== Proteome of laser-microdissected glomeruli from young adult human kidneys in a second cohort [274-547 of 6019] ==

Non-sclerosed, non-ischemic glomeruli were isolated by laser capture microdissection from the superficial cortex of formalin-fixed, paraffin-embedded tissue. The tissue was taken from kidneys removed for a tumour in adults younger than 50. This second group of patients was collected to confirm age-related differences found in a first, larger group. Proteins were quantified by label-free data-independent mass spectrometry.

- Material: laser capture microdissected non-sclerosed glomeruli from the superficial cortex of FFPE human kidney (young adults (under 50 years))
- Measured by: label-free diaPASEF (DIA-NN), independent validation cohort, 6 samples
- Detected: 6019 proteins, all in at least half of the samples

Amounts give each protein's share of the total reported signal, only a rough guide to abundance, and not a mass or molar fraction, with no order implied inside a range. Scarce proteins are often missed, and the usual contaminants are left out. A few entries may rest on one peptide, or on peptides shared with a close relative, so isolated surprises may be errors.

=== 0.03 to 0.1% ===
- ABHD14B
- ACAA2
- ACADM
- ACAT1
- ACO2
- ACP1
- ACTN1
- ACTR2
- AHCY
- AIFM1
- AK3
- AK4
- ALDH1A1
- ALDH4A1
- ALDH6A1
- ALDH7A1
- ANPEP
- ANXA4
- AP2A1
- AP2M1
- ARHGAP1
- ARPC3
- ARPC5
- ARPC5L
- ATIC
- ATP5F1C
- ATP5F1D
- ATP5MF
- ATP5MG
- ATP5PB
- ATP5PO
- AZGP1
- B2M
- BHMT
- BLMH
- BLTP3A
- BLVRA
- BLVRB
- C11orf54
- C5
- CALR
- CAND1
- CANX
- CAPNS1
- CAPZA1
- CAPZB
- CCT2
- CCT3
- CDH13
- CFH
- CFL1
- CLTC
- CMPK1
- COPA
- CORO2B
- CP
- CPPED1
- CR1
- CRIP2
- CRYAB
- CRYZ
- CS
- CSTB
- CTSD
- CUTA
- CYCS
- DBI
- DBNL
- DDAH2
- DDN
- DDOST
- DDT
- DLST
- DNPEP
- DPYSL3
- DSTN
- DYNC1H1
- DYNLRB1
- ECHS1
- EEF1D
- EEF2
- EHD4
- EIF2S3
- EIF5A
- ENPEP
- ETFA
- ETFB
- FAH
- FAU
- FBP1
- FGA
- FGF1
- FHL2
- FLNB
- FLOT1
- FSCN1
- FUBP1
- FUS
- GALM
- GANAB
- GC
- GDI1
- GDI2
- GIMAP4
- GLO1
- GLOD4
- GLRX
- GLUD1
- GNA11
- GNAS
- GNB1
- GOT1
- GPD1
- GPI
- GPX3
- GSR
- GSS
- GSTA1
- GSTP1
- H1-10
- H1-4
- H1-5
- H2BC20P
- HAGH
- HBE1
- HLA-B
- HLA-DRB1
- HMGB2
- HNRNPC
- HNRNPH1
- HSPA2
- ICAM1
- IDH1
- IGHG3
- IGHM
- IGHV3-74
- IGKV3-20
- IGKV3-7
- IGKV3D-11
- IGLC3
- IGLL5
- ILK
- INF2
- IQGAP1
- ISYNA1
- ITGA1
- ITIH2
- ITIH5
- KCTD12
- KIF5B
- KNG1
- LASP1
- LMO7
- LPP
- LTF
- LUM
- LYPLA1
- MACROH2A1
- MAGI2
- MAPK1
- MAPRE1
- MDH2
- MIB2
- MVP
- MYADM
- MYL9
- NDRG1
- NDRG2
- NDUFS3
- NDUFV2
- NEBL
- NSFL1C
- NUP205
- OGDH
- OXSR1
- P4HB
- PABPC1
- PALLD
- PARD3B
- PARVA
- PCBD1
- PCBP1
- PCBP2
- PCK2
- PDHA1
- PDIA6
- PGD
- PGM2
- PHB2
- POTEI
- PPIB
- PSAP
- PSMA1
- PSMC1
- PSMD6
- PSME1
- PTBP1
- PYGB
- RAB14
- RAB4A
- RAB5C
- RAB7A
- RAD23B
- RAP1B
- RBMX
- RDX
- RO60
- RPL12
- RPL13
- RPL18
- RPL27A
- RPL31
- RPL4
- RPL6
- RPL7
- RPL7A
- RPL8
- RPS11
- RPS13
- RPS16
- RPS18
- RPS20
- RPS25
- RPS28
- RPS3
- RPS4X
- RTCB
- S100A11
- S100A9
- SCARB2
- SEPTIN11
- SEPTIN7
- SEPTIN9
- SERPINA3
- SERPINB1
- SERPING1
- SFPQ
- SH3BGRL
- SND1
- SNRPB
- SNRPD2
- SOD1
- SOD2
- SQOR
- SRI
- STAT1
- STIP1
- STOM
- SULT1A1
- SYPL1
- TAGLN
- TALDO1
- TGFB1I1
- TGFBI
- TKFC
- TMEM109
- TMOD3
- TNC
- TNS3
- TPM2
- TPPP3
- TUFM
- TXNL1
- UBE2N
- VAC14
- VAMP2
- VAPA
- VDAC2
- VPS35
- VPS4B
- XRCC6
- YWHAG
- YWHAH
- YWHAQ